# Pseudomonas aeruginosa upp (Uracil phosphoribosyltransferase) [Q9HVE6]

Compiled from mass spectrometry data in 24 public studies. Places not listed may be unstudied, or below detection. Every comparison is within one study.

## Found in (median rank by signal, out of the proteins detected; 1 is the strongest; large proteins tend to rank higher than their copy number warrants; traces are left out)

- cultured cells (Pseudomonas aeruginosa with Pseudomonas phage phiKZ)	#360 of 3000 (2 studies, 310 to 400)
- cultured cells	#520 of 2700 (18 studies, middle half 400 to 660)
- cultured cells (Pseudomonas aeruginosa with Pseudomonas phage WCHPA-P1)	#600 of 3400 (1 study)
- intracellular in epithelial cells (Pseudomonas aeruginosa with Homo sapiens)	#830 of 4200 (1 study)

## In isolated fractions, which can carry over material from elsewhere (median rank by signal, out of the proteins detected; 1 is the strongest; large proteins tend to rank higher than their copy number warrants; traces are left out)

- cultured cells, extracellular vesicles	#250 of 1800 (1 study)
- cultured cells, soluble fraction	#350 of 2200 (1 study)
- cultured cells, membranes	#600 of 3600 (1 study)

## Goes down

- Pseudomonas aeruginosa PA14 liquid cultures; 6 h vs 1 h of growth: 1.8x (n=4)